== VAS1 valine--tRNA ligase, Candida albicans ==

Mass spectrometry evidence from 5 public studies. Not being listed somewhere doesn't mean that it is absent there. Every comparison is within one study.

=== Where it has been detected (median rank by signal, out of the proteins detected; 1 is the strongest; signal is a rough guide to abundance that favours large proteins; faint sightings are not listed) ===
- cultured cells; #270 of 3600 (3 studies, 180 to 330)
- bone marrow-derived macrophages (Mus musculus with Candida albicans); #930 of 9300 (1 study)

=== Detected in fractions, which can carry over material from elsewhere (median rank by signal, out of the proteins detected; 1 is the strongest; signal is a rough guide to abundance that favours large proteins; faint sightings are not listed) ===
- cultured cells, mitochondria; #530 of 2000 (1 study)